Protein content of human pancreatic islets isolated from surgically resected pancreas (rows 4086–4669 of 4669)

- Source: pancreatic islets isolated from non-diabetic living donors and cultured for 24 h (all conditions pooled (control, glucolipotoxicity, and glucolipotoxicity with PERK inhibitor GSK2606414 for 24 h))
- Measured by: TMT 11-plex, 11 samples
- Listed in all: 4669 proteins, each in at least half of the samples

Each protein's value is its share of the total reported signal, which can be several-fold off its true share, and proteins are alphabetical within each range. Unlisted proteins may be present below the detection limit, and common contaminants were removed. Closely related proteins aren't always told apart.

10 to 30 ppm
gene	name
A0A2R8Y7X9	Globin family profile domain-containing protein
ABCB10	ATP-binding cassette sub-family B member 10, mitochondrial
ABLIM2	Actin binding LIM protein family member 2
ACOT8	Acyl-coenzyme A thioesterase 8
ACSF2	Medium-chain acyl-CoA ligase ACSF2, mitochondrial
AGR3	Anterior gradient protein 3
AKAP7	A-kinase anchor protein 7 isoform gamma
ALS2	Alsin Rho guanine nucleotide exchange factor ALS2
ANAPC10	Anaphase-promoting complex subunit 10
APAF1	Apoptotic protease-activating factor 1
APOB	Apolipoprotein B-100
APOE	Apolipoprotein E
ARFGAP1	ADP-ribosylation factor GTPase-activating protein 1
ARHGAP5	Rho GTPase-activating protein 5
ARID2	AT-rich interactive domain-containing protein 2
ARMH3	Armadillo-like helical domain-containing protein 3
ASPN	Asporin
ATP11A	Phospholipid-transporting ATPase
BCL10	B-cell lymphoma/leukemia 10
BICD2	Protein bicaudal D homolog 2
BRAF	non-specific serine/threonine protein kinase
BRCC3	Lys-63-specific deubiquitinase BRCC36
C9	Complement component C9
CADM4	Cell adhesion molecule 4
CAPN5	Calpain 5
CASP7	Caspase 7
CCDC146	Coiled-coil domain-containing protein 146
CCNT1	Cyclin-T1
CDH6	Cadherin-6
CERS4	Ceramide synthase 4
CHD1L	Chromodomain-helicase-DNA-binding protein 1-like
CHORDC1	Cysteine and histidine-rich domain-containing protein 1
CLDN3	Claudin-3
CLIC6	Chloride intracellular channel protein 6
CNN2	Calponin
CNOT6L	CCR4-NOT transcription complex subunit 6-like
CREB1	Cyclic AMP-responsive element-binding protein 1
CRLF3	Cytokine receptor-like factor 3
CYLD	Ubiquitin carboxyl-terminal hydrolase CYLD
CYP27A1	Sterol 26-hydroxylase, mitochondrial
DCK	Deoxycytidine kinase
DMXL1	Dmx like 1
DNAJC2	DnaJ homolog subfamily C member 2
DNTTIP2	Deoxynucleotidyltransferase terminal-interacting protein 2
DOCK9	Dedicator of cytokinesis 9
DUOX2	Dual oxidase 2
EIF2AK3	Eukaryotic translation initiation factor 2-alpha kinase 3
EIPR1	EARP and GARP complex-interacting protein 1
ELAC2	Zinc phosphodiesterase ELAC protein 2
ELOA	Elongin-A
ENDOD1	Endonuclease domain-containing 1 protein
EPHB4	Ephrin type-B receptor 4
ERBB2	Receptor tyrosine-protein kinase erbB-2
EXOC3L2	Exocyst complex component 3-like protein 2
EXOSC3	Exosome complex component RRP40
FAM174B	Membrane protein FAM174B
FAM3A	FAM3 metabolism regulating signaling molecule A
FGB	Fibrinogen beta chain
FICD	Protein adenylyltransferase FICD
FMC1	Protein FMC1 homolog
FNBP1	Formin binding protein 1
FNTA	Protein farnesyltransferase/geranylgeranyltransferase type-1 subunit alpha
GALNS	N-acetylgalactosamine-6-sulfatase
GFER	FAD-linked sulfhydryl oxidase ALR
GIPC1	PDZ domain-containing protein GIPC1
GLT8D1	Glycosyltransferase 8 domain-containing protein 1
GMEB2	Glucocorticoid modulatory element-binding protein 2
GPAA1	GPI-anchor transamidase component GPAA1
GSDME	Gasdermin-E
GTPBP2	GTP-binding protein 2
GUCY1B1	guanylate cyclase
HECTD4	HECT domain E3 ubiquitin protein ligase 4
HGD	Homogentisate 1,2-dioxygenase
HINT3	Adenosine 5'-monophosphoramidase HINT3
IFIT5	Interferon-induced protein with tetratricopeptide repeats 5
IGF1R	Insulin-like growth factor 1 receptor
IGHV3-72	Immunoglobulin heavy variable 3-72
IMPACT	Protein IMPACT
INTS13	Integrator complex subunit 13
IRF3	Interferon regulatory factor 3
ISG20	Interferon-stimulated gene 20 kDa protein
ITCH	E3 ubiquitin-protein ligase Itchy homolog
KANK4	KN motif and ankyrin repeat domain-containing protein 4
KCMF1	E3 ubiquitin-protein ligase KCMF1
KDM2B	Lysine-specific demethylase 2B
KGD4	Alpha-ketoglutarate dehydrogenase component 4
LARP1B	La ribonucleoprotein 1B
MAEA	RING-type E3 ubiquitin transferase
MAPK14	Mitogen-activated protein kinase 14
MARK3	non-specific serine/threonine protein kinase
MICALL1	MICAL like 1
MIEF1	Mitochondrial elongation factor 1
MMTAG2	Multiple myeloma tumor-associated protein 2
MORC2	ATPase MORC2
MPP7	MAGUK p55 subfamily member 7
MRPL28	Large ribosomal subunit protein bL28m
MT-ND5	NADH-ubiquinone oxidoreductase chain 5
MTARC1	Mitochondrial amidoxime reducing component 1
MTMR11	Myotubularin-related protein 11
MTRR	Methionine synthase reductase
NBEA	Neurobeachin
NBEAL1	Neurobeachin like 1
NCDN	Neurochondrin
NDUFAF6	NADH dehydrogenase (ubiquinone) complex I, assembly factor 6
NECAP2	Adaptin ear-binding coat-associated protein 2
NEDD4	E3 ubiquitin-protein ligase NEDD4
NHSL1	NHS like 1
NRAS	GTPase NRas
NT5DC3	5'-nucleotidase domain-containing protein 3
NT5E	5'-nucleotidase
NUP107	Nuclear pore complex protein Nup107
OBSL1	Obscurin-like protein 1
OXNAD1	Oxidoreductase NAD binding domain containing 1
OXR1	Oxidation resistance protein 1
P3H1	Prolyl 3-hydroxylase 1
PACSIN1	Protein kinase C and casein kinase substrate in neurons protein 1
PALD1	Phosphatase domain containing paladin 1
PALM3	Paralemmin 3
PAWR	PRKC apoptosis WT1 regulator protein
PCSK1	Neuroendocrine convertase 1
PDCL3	Phosducin-like protein 3
PECR	Peroxisomal trans-2-enoyl-CoA reductase
PIGK	GPI-anchor transamidase
PIP4K2B	Phosphatidylinositol 5-phosphate 4-kinase type-2 beta
POLD2	DNA polymerase delta subunit 2
PPP1R13L	RelA-associated inhibitor
PPP1R21	Protein phosphatase 1 regulatory subunit 21
PPP6R2	Serine/threonine-protein phosphatase 6 regulatory subunit 2
PRR5-ARHGAP8	PRR5-ARHGAP8 readthrough
PRRC2A	Protein PRRC2A
PUM1	Pumilio RNA binding family member 1
PUS7	Pseudouridylate synthase 7 homolog
RAB23	Ras-related protein Rab-23
RAB3IP	Rab-3A-interacting protein
RALGAPA2	Ral GTPase-activating protein subunit alpha-2
RAP1B	Ras-related protein Rap-1b
RASAL2	RAS protein activator like 2
RB1CC1	RB1-inducible coiled-coil protein 1
RBCK1	RanBP-type and C3HC4-type zinc finger-containing protein 1
RNF14	E3 ubiquitin-protein ligase RNF14
RNF20	E3 ubiquitin-protein ligase BRE1A
RNF25	E3 ubiquitin-protein ligase RNF25
RPIA	Ribose-5-phosphate isomerase
SELENOO	Protein adenylyltransferase SelO, mitochondrial
SENP3	Sentrin-specific protease 3
SEPHS1	Selenide, water dikinase 1
SERAC1	Protein SERAC1
SLC30A2	Proton-coupled zinc antiporter SLC30A2
SLC39A14	Metal cation symporter ZIP14
SLC41A3	Solute carrier family 41 member 3
SNCG	Gamma-synuclein
SOX9	Transcription factor SOX-9
SQSTM1	Sequestosome-1
SRR	Serine racemase
STARD7	StAR-related lipid transfer protein 7, mitochondrial
STBD1	Starch-binding domain-containing protein 1
STK16	Serine/threonine kinase 16
STRIP1	Striatin-interacting protein 1
STRN4	Striatin-4
TASOR	Protein TASOR
TAX1BP1	Tax1 binding protein 1
TBC1D13	TBC1 domain family member 13
TBC1D2	TBC1 domain family member 2A
TCP11L1	T-complex 11 like 1
TELO2	Telomere length regulation protein TEL2 homolog
THOC7	THO complex subunit 7
THSD4	Thrombospondin type-1 domain-containing protein 4
TMEM201	Transmembrane protein 201
TMEM30B	Cell cycle control protein 50B
TRIM3	Tripartite motif-containing protein 3
TRIM38	E3 ubiquitin-protein ligase TRIM38
TRIO	Triple functional domain protein
TRIP12	E3 ubiquitin-protein ligase
TRIP4	Activating signal cointegrator 1
TUBG1	Tubulin gamma chain
TUFT1	Tuftelin
UBAP2	Ubiquitin-associated protein 2
UBE4B	Ubiquitin conjugation factor E4 B
UBP1	Upstream-binding protein 1
UBR5	E3 ubiquitin-protein ligase UBR5
UPP1	Uridine phosphorylase 1
UTP4	UTP4 small subunit processome component
WASHC2C	WASH complex subunit 2C
WDR7	WD repeat-containing protein 7
WNK2	Serine/threonine-protein kinase WNK2
ZC2HC1A	Zinc finger C2HC domain-containing protein 1A
ZC3H7B	Zinc finger CCCH domain-containing protein 7B
ZDHHC13	Palmitoyltransferase ZDHHC13
ZDHHC5	Palmitoyltransferase ZDHHC5
ZSCAN18	Zinc finger and SCAN domain-containing protein 18

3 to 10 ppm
gene name	description
ABCA3	Phospholipid-transporting ATPase ABCA3
ACACB	Acetyl-CoA carboxylase 2
ACTA1	Actin, alpha skeletal muscle
ACVR1	Activin receptor type-1
AFAP1	Actin filament-associated protein 1
AGO1	Argonaute RISC component 1
AK4P3	Adenylate kinase 4, mitochondrial
AKAP8L	A-kinase anchor protein 8-like
ANKLE2	Ankyrin repeat and LEM domain-containing protein 2
ANKMY2	Ankyrin repeat and MYND domain-containing protein 2
ANKZF1	tRNA endonuclease ANKZF1
ANP32E	Acidic leucine-rich nuclear phosphoprotein 32 family member E
AP2S1	AP complex subunit sigma
APTX	Aprataxin
ARFGEF3	Brefeldin A-inhibited guanine nucleotide-exchange protein 3
ARFIP2	ADP ribosylation factor interacting protein 2
ARHGEF16	Rho guanine nucleotide exchange factor 16
ARHGEF17	Rho guanine nucleotide exchange factor 17
ARHGEF18	Rho guanine nucleotide exchange factor 18
ARIH2	E3 ubiquitin-protein ligase ARIH2
ARL5B	ADP-ribosylation factor-like protein 5B
ARMCX2	Armadillo repeat-containing X-linked protein 2
ARRB2	Beta-arrestin-2
ARSD	Arylsulfatase D
ARVCF	Splicing regulator ARVCF
ATG101	Autophagy-related protein 101
ATPAF1	ATP synthase mitochondrial F1 complex assembly factor 1
ATPAF2	ATP synthase mitochondrial F1 complex assembly factor 2
AVEN	Cell death regulator Aven
B4E1Z4	Complement C2
BAG1	BAG family molecular chaperone regulator 1
BAX	Apoptosis regulator BAX
BCL7A	B-cell CLL/lymphoma 7 protein family member A
BCR	Breakpoint cluster region protein
BID	BH3-interacting domain death agonist
BRD3	Bromodomain-containing protein 3
BRSK1	Serine/threonine-protein kinase BRSK1
BUD13	BUD13 homolog
C7	Complement component C7
CADM1	Cell adhesion molecule 1
CAMSAP1	Calmodulin-regulated spectrin-associated protein 1
CAP2	Adenylyl cyclase-associated protein 2
CASKIN2	Caskin-2
CCDC69	Coiled-coil domain-containing protein 69
CCDC88A	Girdin
CCDC9B	Coiled-coil domain-containing protein 9B
CDC42BPA	non-specific serine/threonine protein kinase
CDC42BPG	Serine/threonine-protein kinase MRCK gamma
CDC42EP4	Cdc42 effector protein 4
CDK11B	Cyclin dependent kinase 11B
CDK13	Cyclin-dependent kinase 13
CDK18	Cyclin-dependent kinase 18
CDK5RAP1	Mitochondrial tRNA methylthiotransferase CDK5RAP1
CDKN2A	Cyclin-dependent kinase inhibitor 2A
CEP135	Centrosomal protein of 135 kDa
CEP43	Centrosomal protein 43
CFDP1	Craniofacial development protein 1
CHCHD2	Coiled-coil-helix-coiled-coil-helix domain-containing protein 2
CHCHD4	Mitochondrial intermembrane space import and assembly protein 40
CHGA	Chromogranin-A
CHPF2	Chondroitin sulfate glucuronyltransferase
CIAO2B	Cytosolic iron-sulfur assembly component 2B
CLK3	Dual specificity protein kinase CLK3
CLN5	Bis(monoacylglycero)phosphate synthase CLN5
CNOT9	CCR4-NOT transcription complex subunit 9
COMMD10	COMM domain-containing protein 10
COMMD9	COMM domain-containing protein 9
COQ10B	Coenzyme Q-binding protein COQ10 homolog B, mitochondrial
CP	Ceruloplasmin
CPM	Carboxypeptidase M
CREBBP	CREB-binding protein
CSNK1E	Casein kinase I isoform epsilon
CSNK1G3	non-specific serine/threonine protein kinase
CYFIP2	Cytoplasmic FMR1-interacting protein
CYTH2	Cytohesin 2
DAB2	Disabled homolog 2
DAZAP1	DAZ-associated protein 1
DDX49	Probable ATP-dependent RNA helicase DDX49
DDX51	ATP-dependent RNA helicase DDX51
DHX33	ATP-dependent RNA helicase DHX33
DHX37	Probable ATP-dependent RNA helicase DHX37
DNAJC21	DnaJ homolog subfamily C member 21
DNAJC9	DnaJ homolog subfamily C member 9
DNM1	dynamin GTPase
DOHH	Deoxyhypusine hydroxylase
DPH2	2-(3-amino-3-carboxypropyl)histidine synthase subunit 2
DPYSL3	Dihydropyrimidinase-related protein 3
DUS2	tRNA-dihydrouridine(20) synthase [NAD(P)+]-like
EFNB2	Ephrin-B2
EMC4	ER membrane protein complex subunit 4
ENGASE	Cytosolic endo-beta-N-acetylglucosaminidase
ENO3	Beta-enolase
EPHB2	Ephrin type-B receptor 2
FAM120B	Constitutive coactivator of peroxisome proliferator-activated receptor gamma
FAM32A	Protein FAM32A
FAT1	Protocadherin Fat 1
FBXO3	F-box only protein 3
FERMT3	FERM domain containing kindlin 3
FGA	Fibrinogen alpha chain
FLRT2	Leucine-rich repeat transmembrane protein FLRT2
FMNL3	Formin-like protein 3
GALNT10	Polypeptide N-acetylgalactosaminyltransferase 10
GATAD2B	Transcriptional repressor p66-beta
GC	Vitamin D-binding protein
GCG	Pro-glucagon
GCSH	Glycine cleavage system H protein, mitochondrial
GIT1	ARF GTPase-activating protein GIT1
GLE1	mRNA export factor GLE1
GLUD2	Glutamate dehydrogenase 2, mitochondrial
GLYR1	Cytokine-like nuclear factor N-PAC
GNAO1	Guanine nucleotide-binding protein G(o) subunit alpha
GNL3L	Guanine nucleotide-binding protein-like 3-like protein
GNPAT	Dihydroxyacetone phosphate acyltransferase
GOLGA7B	Golgin subfamily A member 7B
GORASP1	Golgi reassembly stacking protein 1
GPC1	Glypican-1
GPN1	GPN-loop GTPase 1
GPR180	Integral membrane protein GPR180
GTPBP3	5-taurinomethyluridine-[tRNA] synthase subunit GTPB3, mitochondrial
GUCY1A2	Guanylate cyclase soluble subunit alpha-2
HDAC2	Histone deacetylase 2
HDDC2	5'-deoxynucleotidase HDDC2
HERC2	E3 ubiquitin-protein ligase HERC2
HERPUD1	Homocysteine-responsive endoplasmic reticulum-resident ubiquitin-like domain member 1 protein
HIF1AN	Hypoxia-inducible factor 1-alpha inhibitor
HLA-DPB1	HLA class II histocompatibility antigen, DP beta 1 chain
HLA-DRB1	HLA class II histocompatibility antigen, DRB1 beta chain
HMGB3	High mobility group protein B3
HPF1	Histone PARylation factor 1
HS1BP3	HCLS1-binding protein 3
HTRA1	Serine protease HTRA1
IFI35	Interferon-induced 35 kDa protein
IFIT1	Antiviral innate immune response effector IFIT1
IFIT3	Interferon induced protein with tetratricopeptide repeats 3
IGFBP2	Insulin-like growth factor-binding protein 2
IGHMBP2	DNA-binding protein SMUBP-2
IKBKB	Inhibitor of nuclear factor kappa-B kinase subunit beta
IL33	Interleukin-33
INPP1	Inositol polyphosphate 1-phosphatase
INTS11	Integrator complex subunit 11
IPO13	Importin-13
IRAG2	Inositol 1,4,5-triphosphate receptor associated 2
IRS2	Insulin receptor substrate 2
ITFG1	T-cell immunomodulatory protein
ITGB3	Integrin beta-3
JMY	Junction-mediating and -regulatory protein
KANK2	KN motif and ankyrin repeat domain-containing protein 2
KDM5C	Lysine-specific demethylase 5C
KIF16B	Kinesin-like protein KIF16B
KIF3A	Kinesin-like protein
KIF5C	Kinesin heavy chain isoform 5C
KIRREL1	Kin of IRRE-like protein 1
KLC3	Kinesin light chain 3
KLC4	Kinesin light chain 4
KRR1	KRR1 small subunit processome component homolog
LAGE3	EKC/KEOPS complex subunit LAGE3
LAMTOR1	Ragulator complex protein LAMTOR1
LAS1L	Ribosomal biogenesis protein LAS1L
LCMT1	Leucine carboxyl methyltransferase 1
LIN7B	Protein lin-7 homolog B
LIPT2	Octanoyl-[acyl-carrier-protein]:protein N-octanoyltransferase LIPT2, mitochondrial
LRIG1	Leucine-rich repeats and immunoglobulin-like domains protein 1
LSM14B	Protein LSM14 homolog B
LTN1	E3 ubiquitin-protein ligase listerin
MAN2A2	Alpha-mannosidase 2x
MAP3K21	Mitogen-activated protein kinase kinase kinase 21
MAPK11	Mitogen-activated protein kinase 11
MARF1	Meiosis regulator and mRNA stability factor 1
MBD1	Methyl-CpG-binding domain protein 1
MCM3AP	Germinal-center associated nuclear protein
MED14	Mediator of RNA polymerase II transcription subunit 14
METTL26	Methyltransferase-like 26
MLH1	DNA mismatch repair protein Mlh1
MLLT1	Protein ENL
MMP10	Stromelysin-2
MNAT1	CDK-activating kinase assembly factor MAT1
MOCS3	Adenylyltransferase and sulfurtransferase MOCS3
MORC3	MORC family CW-type zinc finger protein 3
MORF4L1	Mortality factor 4-like protein 1
MPG	DNA-3-methyladenine glycosylase
MRPL40	Large ribosomal subunit protein mL40
MRPL47	Large ribosomal subunit protein uL29m
MRPL49	Large ribosomal subunit protein mL49
MRPL50	Large ribosomal subunit protein mL50
MSI1	RNA-binding protein Musashi homolog 1
MSRB2	Methionine-R-sulfoxide reductase B2, mitochondrial
MT1G	Metallothionein-1G
MTA1	Metastasis-associated protein MTA1
MTMR12	Myotubularin-related protein 12
MTMR6	Phosphatidylinositol-3,5-bisphosphate 3-phosphatase MTMR6
MX1	Interferon-induced GTP-binding protein Mx1
MYADM	Myeloid-associated differentiation marker
MYL3	Myosin light chain 3
MYL6B	Myosin light chain 6B
MYO7A	Unconventional myosin-VIIa
MYZAP	Myocardial zonula adherens protein
NDUFB1	NADH dehydrogenase [ubiquinone] 1 beta subcomplex subunit 1
NDUFB7	NADH dehydrogenase [ubiquinone] 1 beta subcomplex subunit 7
NELFE	Negative elongation factor E
NGLY1	Peptide-N(4)-(N-acetyl-beta-glucosaminyl)asparagine amidase
NISCH	Nischarin
NLE1	Notchless protein homolog 1
NOMO1	Nodal modulator 1
NR2C2AP	Nuclear receptor 2C2-associated protein
NRBP1	Nuclear receptor binding protein 1
NTMT1	N-terminal Xaa-Pro-Lys N-methyltransferase 1
NUB1	NEDD8 ultimate buster 1
NUDT16	U8 snoRNA-decapping enzyme
NUDT16L1	Tudor-interacting repair regulator protein
NUDT4B	Diphosphoinositol polyphosphate phosphohydrolase NUDT4B
NUP188	Nucleoporin NUP188
ODF2	Outer dense fiber of sperm tails 2
OGFOD3	2-oxoglutarate and iron-dependent oxygenase domain-containing protein 3
OVCA2	Esterase OVCA2
PALM2AKAP2	PALM2-AKAP2 fusion protein
PBRM1	Protein polybromo-1
PDE4DIP	Phosphodiesterase 4D interacting protein
PDK1	[Pyruvate dehydrogenase (acetyl-transferring)] kinase isozyme 1, mitochondrial
PDZD11	PDZ domain-containing protein 11
PDZD8	PDZ domain-containing protein 8
PECAM1	Platelet endothelial cell adhesion molecule
PELP1	Proline-, glutamic acid- and leucine-rich protein 1
PFKFB4	6-phosphofructo-2-kinase/fructose-2,6-bisphosphatase 4
PGAM2	Phosphoglycerate mutase 2
PHF1	PHD finger protein 1
PHF3	PHD finger protein 3
PHKA1	Phosphorylase b kinase regulatory subunit
PI4KB	Phosphatidylinositol 4-kinase beta
PIGQ	Phosphatidylinositol N-acetylglucosaminyltransferase subunit Q
PIGT	Phosphatidylinositol glycan anchor biosynthesis class T
PIK3C3	Phosphatidylinositol 3-kinase catalytic subunit type 3
PLEKHA5	Pleckstrin homology domain containing A5
PLEKHG3	Pleckstrin homology and RhoGEF domain containing G3
PLGRKT	Plasminogen receptor (KT)
POFUT1	GDP-fucose protein O-fucosyltransferase 1
POGLUT3	Protein O-glucosyltransferase 3
POLDIP3	DNA polymerase delta interacting protein 3
POLK	DNA polymerase kappa
POLR2M	DNA-directed RNA polymerase II subunit GRINL1A
POMGNT2	Protein O-linked-mannose beta-1,4-N-acetylglucosaminyltransferase 2
POTEJ	POTE ankyrin domain family member J
PPFIBP2	PPFIA binding protein 2
PPIG	Peptidyl-prolyl cis-trans isomerase G
PPIL2	RING-type E3 ubiquitin transferase
PPM1K	Protein phosphatase Mn(2+)-dependent 1K
PPP1R9B	Neurabin-2
PPP2R1B	Serine/threonine-protein phosphatase 2A 65 kDa regulatory subunit A beta isoform
PPP3CB	Serine/threonine-protein phosphatase 2B catalytic subunit beta isoform
PPP4R2	Serine/threonine-protein phosphatase 4 regulatory subunit 2
PRAF2	PRA1 family protein 2
PREPL	Prolyl endopeptidase-like
PROM1	Prominin-1
PRPF40B	Pre-mRNA processing factor 40 homolog B
PRUNE1	Prune exopolyphosphatase 1
PSME3IP1	PSME3-interacting protein
PTBP2	Polypyrimidine tract binding protein 2
PTGR3	Prostaglandin reductase 3
PTK2B	Protein-tyrosine kinase 2-beta
PTPN3	Tyrosine-protein phosphatase non-receptor type 3
R3HCC1	R3H domain and coiled-coil containing 1
RAB11FIP5	RAB11 family interacting protein 5
RAB24	Ras-related protein Rab-24
RAB39B	Ras-related protein Rab-39B
RAB3B	Ras-related protein Rab-3B
RAB43	Ras-related protein Rab-43
RABGAP1L	RAB GTPase activating protein 1 like
RANBP10	RAN binding protein 10
RANBP6	Ran-binding protein 6
RARRES2	Retinoic acid receptor responder protein 2
RASAL1	RasGAP-activating-like protein 1
RBM7	RNA binding motif protein 7
RBMXL1	RNA binding motif protein, X-linked-like-1
RBPJL	Recombining binding protein suppressor of hairless-like protein
RDH10	Retinol dehydrogenase 10
REPS1	RalBP1-associated Eps domain-containing protein 1
RFC5	Replication factor C subunit 5
RFK	Riboflavin kinase
RHOBTB3	Rho-related BTB domain-containing protein 3
RHOC	Rho-related GTP-binding protein RhoC
RNF149	E3 ubiquitin-protein ligase RNF149
RNGTT	mRNA-capping enzyme
RNPS1	RNA-binding protein with serine-rich domain 1
RPRD2	Regulation of nuclear pre-mRNA domain-containing protein 2
RRAGA	Ras-related GTP-binding protein A
RSF1	Remodeling and spacing factor 1
S100A8	Protein S100-A8
SAMD9	Sterile alpha motif domain-containing protein 9
SDCBP	Syndecan binding protein
SDCBP2	Syntenin-2
SEC61A2	Protein transport protein Sec61 subunit alpha isoform 2
SELENOS	Selenoprotein S
SEPTIN6	Septin-6
SERPINA4	Kallistatin
SF3B6	Splicing factor 3B subunit 6
SLC25A46	Mitochondrial outer membrane protein SLC25A46
SLC27A3	Long-chain fatty acid transport protein 3
SLC39A11	Zinc transporter ZIP11
SLC7A5	Large neutral amino acids transporter small subunit 1
SMARCD3	SWI/SNF-related matrix-associated actin-dependent regulator of chromatin subfamily D member 3
SMC5	Structural maintenance of chromosomes protein 5
SMPD3	Sphingomyelin phosphodiesterase 3
SMPD4	Sphingomyelin phosphodiesterase 4
SPAG7	Sperm-associated antigen 7
SPEN	Msx2-interacting protein
SPINT2	Kunitz-type protease inhibitor 2
SPIRE1	Protein spire homolog 1
SQLE	Squalene monooxygenase
SRFBP1	Serum response factor-binding protein 1
SRGAP1	SLIT-ROBO Rho GTPase-activating protein 1
SSH3	Protein phosphatase Slingshot homolog 3
ST3GAL1	CMP-N-acetylneuraminate-beta-galactosamide-alpha-2,3-sialyltransferase 1
STAT2	Signal transducer and activator of transcription 2
STAU2	Double-stranded RNA-binding protein Staufen homolog 2
STK26	Serine/threonine kinase 26
SUCO	SUN domain-containing ossification factor
SUMF1	Formylglycine-generating enzyme
SUZ12	Polycomb protein SUZ12
SYNJ2	Synaptojanin-2
SYNPO	Synaptopodin
TACC2	Transforming acidic coiled-coil-containing protein 2
TAMM41	Phosphatidate cytidylyltransferase, mitochondrial
TAOK1	Serine/threonine-protein kinase TAO1
TARS3	Threonine--tRNA ligase 2, cytoplasmic
TBC1D1	TBC1 domain family member 1
TBC1D22A	TBC1 domain family member 22A
TBCK	TBC domain-containing protein kinase-like protein
TEFM	Transcription elongation factor, mitochondrial
TEX264	Testis-expressed protein 264
THBS4	Thrombospondin-4
THOC3	THO complex subunit 3
TIMM10B	Mitochondrial import inner membrane translocase subunit Tim10 B
TIMM8A	Mitochondrial import inner membrane translocase subunit Tim8 A
TLE5	TLE family member 5, transcriptional modulator
TMED8	Protein TMED8
TMEM106B	Transmembrane protein 106B
TMEM165	Putative divalent cation/proton antiporter TMEM165
TMEM209	Transmembrane protein 209
TMEM94	Transmembrane protein 94
TNFAIP8	TNF alpha induced protein 8
TNIK	TRAF2 and NCK-interacting protein kinase
TOM1	Target of Myb1 membrane trafficking protein
TRA2A	Transformer-2 protein homolog alpha
TRAPPC12	Trafficking protein particle complex subunit 12
TRAPPC9	Trafficking protein particle complex subunit 9
TRIM22	E3 ubiquitin-protein ligase TRIM22
TRUB1	Pseudouridylate synthase TRUB1
TTR	Transthyretin
TUBGCP4	Gamma-tubulin complex component 4
UAP1L1	UDP-N-acetylhexosamine pyrophosphorylase-like protein 1
UBE2E2	Ubiquitin-conjugating enzyme E2 E2
UBE2E3	Ubiquitin-conjugating enzyme E2 E3
UBL3	Ubiquitin-like protein 3
UPF3A	Regulator of nonsense transcripts 3A
URGCP	Up-regulator of cell proliferation
USE1	Vesicle transport protein USE1
USP16	Ubiquitin carboxyl-terminal hydrolase 16
USP25	Ubiquitin carboxyl-terminal hydrolase 25
UTP11	Probable U3 small nucleolar RNA-associated protein 11
UVRAG	UV radiation resistance-associated gene protein
VPS26C	Vacuolar protein sorting-associated protein 26C
WDR24	GATOR2 complex protein WDR24
WDR4	tRNA (guanine-N(7)-)-methyltransferase non-catalytic subunit WDR4
WDR41	WD repeat-containing protein 41
WWC3	Protein WWC3
WWP1	NEDD4-like E3 ubiquitin-protein ligase WWP1
YIPF5	Protein YIPF5
YME1L1	ATP-dependent zinc metalloprotease YME1L1
YTHDF1	YTH domain-containing family protein 1
YY1	Transcriptional repressor protein YY1
ZC3H11A	Zinc finger CCCH domain-containing protein 11A
ZC3H13	Zinc finger CCCH-type containing 13
ZDHHC17	Palmitoyltransferase ZDHHC17
ZFAND1	AN1-type zinc finger protein 1
ZFYVE26	Zinc finger FYVE domain-containing protein 26
ZHX2	Zinc fingers and homeoboxes protein 2
ZNF428	Zinc finger protein 428
ZNF593	Zinc finger protein 593
ZNF800	Zinc finger protein 800
ZNF91	Zinc finger protein 91
ZNG1F	Zinc-regulated GTPase metalloprotein activator 1F

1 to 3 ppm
gene	description
AKTIP	AKT-interacting protein
ANKRD44	Ankyrin repeat domain 44
BORCS6	BLOC-1-related complex subunit 6
CASP8	Caspase 8
DCAF11	DDB1- and CUL4-associated factor 11
DGKA	Diacylglycerol kinase alpha
FAM107B	Protein FAM107B
GAS2	Growth arrest-specific protein 2
MED27	Mediator of RNA polymerase II transcription subunit 27
PABPC1L	Polyadenylate-binding protein 1-like
RAB2B	Ras-related protein Rab-2B
SCAF11	Protein SCAF11
TOM1L1	TOM1-like protein 1
ZNF512B	Zinc finger protein 512B